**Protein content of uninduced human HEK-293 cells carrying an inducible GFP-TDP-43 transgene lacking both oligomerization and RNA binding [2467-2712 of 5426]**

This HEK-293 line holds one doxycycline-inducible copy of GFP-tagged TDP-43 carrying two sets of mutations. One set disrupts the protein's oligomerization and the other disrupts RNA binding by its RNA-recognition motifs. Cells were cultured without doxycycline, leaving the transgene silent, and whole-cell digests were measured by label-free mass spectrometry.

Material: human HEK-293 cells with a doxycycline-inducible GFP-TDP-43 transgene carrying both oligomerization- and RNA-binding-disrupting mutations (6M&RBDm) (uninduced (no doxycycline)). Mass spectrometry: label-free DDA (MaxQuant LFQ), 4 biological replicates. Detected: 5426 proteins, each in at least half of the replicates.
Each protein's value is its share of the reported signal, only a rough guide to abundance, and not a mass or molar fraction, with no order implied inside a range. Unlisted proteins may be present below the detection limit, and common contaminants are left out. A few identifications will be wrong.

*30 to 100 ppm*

| gene name | protein id | description |
| --- | --- | --- |
| AAMDC | Q9H7C9 | Mth938 domain-containing protein |
| AARSD1 | Q9BTE6 | Alanyl-tRNA editing protein Aarsd1 |
| ABCB6 | Q9NP58 | ATP-binding cassette sub-family B member 6 |
| ACOX1 | Q15067 | Peroxisomal acyl-coenzyme A oxidase 1 |
| ACSL4 | O60488 | Long-chain-fatty-acid--CoA ligase 4 |
| ACSS1 | Q9NUB1 | Acetyl-coenzyme A synthetase 2-like, mitochondrial |
| ADRM1 | Q16186 | Proteasomal ubiquitin receptor ADRM1 |
| AKT1S1 | Q96B36 | Proline-rich AKT1 substrate 1 |
| ANAPC1 | Q9H1A4 | Anaphase-promoting complex subunit 1 |
| ANKZF1 | Q9H8Y5 | tRNA endonuclease ANKZF1 |
| ANLN | Q9NQW6 | Anillin |
| AP2A2 | O94973 | AP-2 complex subunit alpha-2 |
| AQR | O60306 | RNA helicase aquarius |
| ARHGAP5 | Q13017 | Rho GTPase-activating protein 5 |
| ARMT1 | Q9H993 | Damage-control phosphatase ARMT1 |
| ARPC5L | Q9BPX5 | Actin-related protein 2/3 complex subunit 5-like protein |
| ASAH1 | Q13510 | Acid ceramidase |
| ASRGL1 | Q7L266 | Isoaspartyl peptidase/L-asparaginase |
| ATAD2 | Q6PL18 | ATPase family AAA domain-containing protein 2 |
| ATP6V1E1 | P36543 | V-type proton ATPase subunit E 1 |
| BAG5 | Q9UL15 | BAG family molecular chaperone regulator 5 |
| BRAT1 | Q6PJG6 | Integrator complex assembly factor BRAT1 |
| BRD3 | Q15059 | Bromodomain-containing protein 3 |
| BRI3BP | Q8WY22 | BRI3-binding protein |
| CAB39 | Q9Y376 | Calcium-binding protein 39 |
| CBFB | Q13951 | Core-binding factor subunit beta |
| CCDC134 | Q9H6E4 | Coiled-coil domain-containing protein 134 |
| CCDC22 | O60826 | Coiled-coil domain-containing protein 22 |
| CCDC43 | Q96MW1 | Coiled-coil domain-containing protein 43 |
| CDCA8 | Q53HL2 | Borealin |
| CDKN2AIP | Q9NXV6 | CDKN2A-interacting protein |
| CFAP20 | Q9Y6A4 | Cilia- and flagella-associated protein 20 |
| CGGBP1 | Q9UFW8 | CGG triplet repeat-binding protein 1 |
| CHLSN | Q9BRJ6 | Protein cholesin |
| CIP2A | Q8TCG1 | Protein CIP2A |
| CLPTM1 | O96005 | Putative lipid scramblase CLPTM1 |
| CMSS1 | Q9BQ75 | Protein CMSS1 |
| COMMD3 | Q9UBI1 | COMM domain-containing protein 3 |
| COMMD8 | Q9NX08 | COMM domain-containing protein 8 |
| CORO1B | Q9BR76 | Coronin-1B |
| CRLF3 | Q8IUI8 | Cytokine receptor-like factor 3 |
| CTPS2 | Q9NRF8 | CTP synthase 2 |
| CTSZ | Q9UBR2 | Cathepsin Z |
| CUL5 | Q93034 | Cullin-5 |
| DEGS1 | O15121 | Sphingolipid delta(4)-desaturase DES1 |
| DHRS7 | Q9Y394 | Dehydrogenase/reductase SDR family member 7 |
| DIP2B | Q9P265 | Disco-interacting protein 2 homolog B |
| DNAJC19 | Q96DA6 | Mitochondrial import inner membrane translocase subunit TIM14 |
| DYNC1LI2 | O43237 | Cytoplasmic dynein 1 light intermediate chain 2 |
| EIF2B2 | P49770 | Translation initiation factor eIF2B subunit beta |
| EIF2B4 | Q9UI10 | Translation initiation factor eIF2B subunit delta |
| EMC8 | O43402 | ER membrane protein complex subunit 8 |
| ERAL1 | O75616 | GTPase Era, mitochondrial |
| ERC1 | Q8IUD2 | ELKS/Rab6-interacting/CAST family member 1 |
| ERGIC1 | Q969X5 | Endoplasmic reticulum-Golgi intermediate compartment protein 1 |
| ERLIN1 | O75477 | Erlin-1 |
| ESPL1 | Q14674 | Separin |
| FAM169A | Q9Y6X4 | Soluble lamin-associated protein of 75 kDa |
| FASTKD2 | Q9NYY8 | FAST kinase domain-containing protein 2, mitochondrial |
| FDXR | P22570 | NADPH:adrenodoxin oxidoreductase, mitochondrial |
| FLAD1 | Q8NFF5 | FAD synthase |
| FOCAD | Q5VW36 | Focadhesin |
| GCSH | P23434 | Glycine cleavage system H protein, mitochondrial |
| GGPS1 | O95749 | Geranylgeranyl pyrophosphate synthase |
| GIT1 | Q9Y2X7 | ARF GTPase-activating protein GIT1 |
| GLB1 | P16278 | Beta-galactosidase |
| GNA13 | Q14344 | Guanine nucleotide-binding protein subunit alpha-13 |
| GPT2 | Q8TD30 | Alanine aminotransferase 2 |
| GSTM3 | P21266 | Glutathione S-transferase Mu 3 |
| GTF2B | Q00403 | Transcription initiation factor IIB |
| GTF3C2 | Q8WUA4 | General transcription factor 3C polypeptide 2 |
| GUK1 | Q16774 | Guanylate kinase |
| HAUS3 | Q68CZ6 | HAUS augmin-like complex subunit 3 |
| HCCS | P53701 | Holocytochrome c-type synthase |
| HERC2 | O95714 | E3 ubiquitin-protein ligase HERC2 |
| HNRNPLL | Q8WVV9 | Heterogeneous nuclear ribonucleoprotein L-like |
| IFIT5 | Q13325 | Interferon-induced protein with tetratricopeptide repeats 5 |
| IKBKG | Q9Y6K9 | NF-kappa-B essential modulator |
| IST1 | P53990 | IST1 homolog |
| KIFC1 | Q9BW19 | Kinesin-like protein KIFC1 |
| KIN | O60870 | DNA/RNA-binding protein KIN17 |
| KPNA1 | P52294 | Importin subunit alpha-5 |
| LAMP2 | P13473 | Lysosome-associated membrane glycoprotein 2 |
| LRRC57 | Q8N9N7 | Leucine-rich repeat-containing protein 57 |
| LSM12 | Q3MHD2 | Protein LSM12 |
| LZIC | Q8WZA0 | Protein LZIC |
| LZTFL1 | Q9NQ48 | Leucine zipper transcription factor-like protein 1 |
| MAD2L1 | Q13257 | Mitotic spindle assembly checkpoint protein MAD2A |
| MAN2B1 | O00754 | Lysosomal alpha-mannosidase |
| MAOA | P21397 | Amine oxidase [flavin-containing] A |
| MAP2K2 | P36507 | Dual specificity mitogen-activated protein kinase kinase 2 |
| MAP2K4 | P45985 | Dual specificity mitogen-activated protein kinase kinase 4 |
| MAP7D3 | Q8IWC1 | MAP7 domain-containing protein 3 |
| MCRIP1 | C9JLW8 | Mapk-regulated corepressor-interacting protein 1 |
| MEMO1 | Q9Y316 | Protein MEMO1 |
| MGA | Q8IWI9 | MAX gene-associated protein |
| MGMT | P16455 | Methylated-DNA--protein-cysteine methyltransferase |
| MKLN1 | Q9UL63 | Muskelin |
| MMAB | Q96EY8 | Corrinoid adenosyltransferase MMAB |
| MMS19 | Q96T76 | MMS19 nucleotide excision repair protein homolog |
| MMTAG2 | Q9BU76 | Multiple myeloma tumor-associated protein 2 |
| MORC3 | Q14149 | MORC family CW-type zinc finger protein 3 |
| MPDU1 | O75352 | Mannose-P-dolichol utilization defect 1 protein |
| MPG | P29372 | DNA-3-methyladenine glycosylase |
| MPHOSPH6 | Q99547 | M-phase phosphoprotein 6 |
| MPP1 | Q00013 | 55 kDa erythrocyte membrane protein |
| MRPL1 | Q9BYD6 | Large ribosomal subunit protein uL1m |
| MRPL3 | P09001 | Large ribosomal subunit protein uL3m |
| MRPL30 | Q8TCC3 | Large ribosomal subunit protein uL30m |
| MRPL53 | Q96EL3 | Large ribosomal subunit protein mL53 |
| MRPL54 | Q6P161 | Large ribosomal subunit protein mL54 |
| MRPL58 | Q14197 | Large ribosomal subunit protein mL62 |
| MSH3 | P20585 | DNA mismatch repair protein Msh3 |
| MTRR | Q9UBK8 | Methionine synthase reductase |
| MTX2 | O75431 | Metaxin-2 |
| MYO18A | Q92614 | Unconventional myosin-XVIIIa |
| NAA20 | P61599 | N-alpha-acetyltransferase 20 |
| NCDN | Q9UBB6 | Neurochondrin |
| NCOR1 | O75376 | Nuclear receptor corepressor 1 |
| NCR3LG1 | Q68D85 | Natural cytotoxicity triggering receptor 3 ligand 1 |
| NDUFB9 | Q9Y6M9 | NADH dehydrogenase [ubiquinone] 1 beta subcomplex subunit 9 |
| NDUFS7 | O75251 | NADH dehydrogenase [ubiquinone] iron-sulfur protein 7, mitochondrial |
| NFU1 | Q9UMS0 | NFU1 iron-sulfur cluster scaffold homolog, mitochondrial |
| NFXL1 | Q6ZNB6 | NF-X1-type zinc finger protein NFXL1 |
| NIBAN2 | Q96TA1 | Protein Niban 2 |
| NKAP | Q8N5F7 | NF-kappa-B-activating protein |
| NMD3 | Q96D46 | 60S ribosomal export protein NMD3 |
| NOL8 | Q76FK4 | Nucleolar protein 8 |
| NPC1 | O15118 | NPC intracellular cholesterol transporter 1 |
| NSUN5 | Q96P11 | 28S rRNA (cytosine-C(5))-methyltransferase |
| NT5C3A | Q9H0P0 | Cytosolic 5'-nucleotidase 3A |
| NUDCD1 | Q96RS6 | NudC domain-containing protein 1 |
| NUF2 | Q9BZD4 | Kinetochore protein Nuf2 |
| NUP160 | Q12769 | Nuclear pore complex protein Nup160 |
| ORC3 | Q9UBD5 | Origin recognition complex subunit 3 |
| ORC4 | O43929 | Origin recognition complex subunit 4 |
| OSBPL9 | Q96SU4 | Oxysterol-binding protein-related protein 9 |
| OXA1L | Q15070 | Mitochondrial inner membrane protein OXA1L |
| OXSR1 | O95747 | Serine/threonine-protein kinase OSR1 |
| P4HA2 | O15460 | Prolyl 4-hydroxylase subunit alpha-2 |
| PACSIN3 | Q9UKS6 | Protein kinase C and casein kinase substrate in neurons protein 3 |
| PCF11 | O94913 | Pre-mRNA cleavage complex 2 protein Pcf11 |
| PI4KA | P42356 | Phosphatidylinositol 4-kinase alpha |
| PIP4K2C | Q8TBX8 | Phosphatidylinositol 5-phosphate 4-kinase type-2 gamma |
| PITPNA | Q00169 | Phosphatidylinositol transfer protein alpha isoform |
| PLOD2 | O00469 | Procollagen-lysine,2-oxoglutarate 5-dioxygenase 2 |
| PMVK | Q15126 | Phosphomevalonate kinase |
| POLD2 | P49005 | DNA polymerase delta subunit 2 |
| POLR1E | Q9GZS1 | DNA-directed RNA polymerase I subunit RPA49 |
| POLR1G | O15446 | DNA-directed RNA polymerase I subunit RPA34 |
| POLR2H | P52434 | DNA-directed RNA polymerases I, II, and III subunit RPABC3 |
| PPFIA1 | Q13136 | Liprin-alpha-1 |
| PPP1R10 | Q96QC0 | Serine/threonine-protein phosphatase 1 regulatory subunit 10 |
| PPP1R9B | Q96SB3 | Neurabin-2 |
| PPP2R5E | Q16537 | Serine/threonine-protein phosphatase 2A 56 kDa regulatory subunit epsilon isoform |
| PRC1 | O43663 | Protein regulator of cytokinesis 1 |
| PRKAR1A | P10644 | cAMP-dependent protein kinase type I-alpha regulatory subunit |
| PRKRA | O75569 | Interferon-inducible double-stranded RNA-dependent protein kinase activator A |
| PRPSAP1 | Q14558 | Phosphoribosyl pyrophosphate synthase-associated protein 1 |
| PRRC1 | Q96M27 | Protein PRRC1 |
| PTGFRN | Q9P2B2 | Prostaglandin F2 receptor negative regulator |
| PTK7 | Q13308 | Inactive tyrosine-protein kinase 7 |
| PURA | Q00577 | Transcriptional activator protein Pur-alpha |
| QSOX2 | Q6ZRP7 | Sulfhydryl oxidase 2 |
| RABEP1 | Q15276 | Rab GTPase-binding effector protein 1 |
| RBM6 | P78332 | RNA-binding protein 6 |
| REXO4 | Q9GZR2 | RNA exonuclease 4 |
| RFC3 | P40938 | Replication factor C subunit 3 |
| RING1 | Q06587 | E3 ubiquitin-protein ligase RING1 |
| RMDN3 | Q96TC7 | Regulator of microtubule dynamics protein 3 |
| RNF113A | O15541 | E3 ubiquitin-protein ligase RNF113A |
| RSU1 | Q15404 | Ras suppressor protein 1 |
| SAP30BP | Q9UHR5 | SAP30-binding protein |
| SCARB1 | Q8WTV0 | Scavenger receptor class B member 1 |
| SCRN3 | Q0VDG4 | Secernin-3 |
| SCYL2 | Q6P3W7 | SCY1-like protein 2 |
| SEC24A | O95486 | Protein transport protein Sec24A |
| SEC62 | Q99442 | Translocation protein SEC62 |
| SEPTIN6 | Q14141 | Septin-6 |
| SETD3 | Q86TU7 | Actin-histidine N-methyltransferase |
| SGF29 | Q96ES7 | SAGA-associated factor 29 |
| SGPL1 | O95470 | Sphingosine-1-phosphate lyase 1 |
| SIGMAR1 | Q99720 | Sigma non-opioid intracellular receptor 1 |
| SIRT1 | Q96EB6 | NAD-dependent protein deacetylase sirtuin-1 |
| SLC6A15 | Q9H2J7 | Sodium-dependent neutral amino acid transporter B(0)AT2 |
| SLMAP | Q14BN4 | Sarcolemmal membrane-associated protein |
| SLTM | Q9NWH9 | SAFB-like transcription modulator |
| SMC5 | Q8IY18 | Structural maintenance of chromosomes protein 5 |
| SMPD4 | Q9NXE4 | Sphingomyelin phosphodiesterase 4 |
| SPECC1L | Q69YQ0 | Cytospin-A |
| STK4 | Q13043 | Serine/threonine-protein kinase 4 |
| STRBP | Q96SI9 | Spermatid perinuclear RNA-binding protein |
| STRN4 | Q9NRL3 | Striatin-4 |
| STX4 | Q12846 | Syntaxin-4 |
| STXBP1 | P61764 | Syntaxin-binding protein 1 |
| SUMO3 | P55854 | Small ubiquitin-related modifier 3 |
| SURF2 | Q15527 | Surfeit locus protein 2 |
| SUZ12 | Q15022 | Polycomb protein SUZ12 |
| SYNJ2BP | P57105 | Synaptojanin-2-binding protein |
| TAF6 | P49848 | Transcription initiation factor TFIID subunit 6 |
| TBC1D13 | Q9NVG8 | TBC1 domain family member 13 |
| THOC7 | Q6I9Y2 | THO complex subunit 7 |
| THUMPD1 | Q9NXG2 | THUMP domain-containing protein 1 |
| TM9SF4 | Q92544 | Transmembrane 9 superfamily member 4 |
| TMEM214 | Q6NUQ4 | Transmembrane protein 214 |
| TMX2 | Q9Y320 | Thioredoxin-related transmembrane protein 2 |
| TMX3 | Q96JJ7 | Protein disulfide-isomerase TMX3 |
| TP53BP2 | Q13625 | Apoptosis-stimulating of p53 protein 2 |
| TRAFD1 | O14545 | TRAF-type zinc finger domain-containing protein 1 |
| TSG101 | Q99816 | Tumor susceptibility gene 101 protein |
| TUBB4A | P04350 | Tubulin beta-4A chain |
| TWF2 | Q6IBS0 | Twinfilin-2 |
| UBE2Z | Q9H832 | Ubiquitin-conjugating enzyme E2 Z |
| UBE3A | Q05086 | Ubiquitin-protein ligase E3A |
| UBL7 | Q96S82 | Ubiquitin-like protein 7 |
| UBR2 | Q8IWV8 | E3 ubiquitin-protein ligase UBR2 |
| UPF2 | Q9HAU5 | Regulator of nonsense transcripts 2 |
| UQCRH | P07919 | Cytochrome b-c1 complex subunit 6, mitochondrial |
| USP47 | Q96K76 | Ubiquitin carboxyl-terminal hydrolase 47 |
| VPS45 | Q9NRW7 | Vacuolar protein sorting-associated protein 45 |
| WBP2 | Q969T9 | WW domain-binding protein 2 |
| WIZ | O95785 | Protein Wiz |
| XPOT | O43592 | Exportin-T |
| YES1 | P07947 | Tyrosine-protein kinase Yes |
| ZFYVE16 | Q7Z3T8 | Zinc finger FYVE domain-containing protein 16 |
| ZMYM3 | Q14202 | Zinc finger MYM-type protein 3 |
| ZNF512 | Q96ME7 | Zinc finger protein 512 |
| ZNRD2 | O60232 | Protein ZNRD2 |

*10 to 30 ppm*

| symbol | accession | name |
| --- | --- | --- |
| ARFGAP2 | Q8N6H7 | ADP-ribosylation factor GTPase-activating protein 2 |
| ARHGEF7 | Q14155 | Rho guanine nucleotide exchange factor 7 |
| ATL2 | Q8NHH9 | Atlastin-2 |
| CIAO1 | O76071 | Probable cytosolic iron-sulfur protein assembly protein CIAO1 |
| DHX29 | Q7Z478 | ATP-dependent RNA helicase DHX29 |
| EPN1 | Q9Y6I3 | Epsin-1 |
| FAR1 | Q8WVX9 | Fatty acyl-CoA reductase 1 |
| FNBP1 | Q96RU3 | Formin-binding protein 1 |
| GNAI3 | P08754 | Guanine nucleotide-binding protein G(i) subunit alpha-3 |
| ISY1 | Q9ULR0 | Pre-mRNA-splicing factor ISY1 homolog |
| MED1 | Q15648 | Mediator of RNA polymerase II transcription subunit 1 |
| NIF3L1 | Q9GZT8 | NIF3-like protein 1 |
| PHF3 | Q92576 | PHD finger protein 3 |
| RGS10 | O43665 | Regulator of G-protein signaling 10 |
| STBD1 | O95210 | Starch-binding domain-containing protein 1 |
| TOMM20 | Q15388 | Mitochondrial import receptor subunit TOM20 homolog |
| UBE2V2 | Q15819 | Ubiquitin-conjugating enzyme E2 variant 2 |
| UTP3 | Q9NQZ2 | Something about silencing protein 10 |